Title: cyp-34a9 – CYtochrome P450 family in Caenorhabditis elegans

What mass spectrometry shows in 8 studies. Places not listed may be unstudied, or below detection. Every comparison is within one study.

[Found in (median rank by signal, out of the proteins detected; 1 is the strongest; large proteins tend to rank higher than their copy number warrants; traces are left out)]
* dauer larva [no. 1700 of 3100 (1 study)]
* young adult [no. 2400 of 4900 (1 study)]
* whole organism [no. 3300 of 5200 (2 studies, 3200 to 3500)]

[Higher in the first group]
* daf-2(e1370) vs wild type, both at day 15 of adulthood [whole adult C. elegans worms]: 4.8× (n=4)

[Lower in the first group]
* UV-B (60 mJ/cm2, 6 h) vs mock treatment [whole L1 larvae of Caenorhabditis elegans (wild type N2)]: 3.2× (n=5)
* L3 larvae (exiting dauer) vs dauer larvae [whole daf-2(e1370) mutant Caenorhabditis elegans larvae]: quantified only in dauer (n=3)
* ufd-3 mutant vs wild type [whole Caenorhabditis elegans worms]: 2.3× (n=3)
* tif-1A RNAi vs control RNAi at adult day 12 [whole adult Caenorhabditis elegans worms fed E. coli HT115]: 3× (n=5)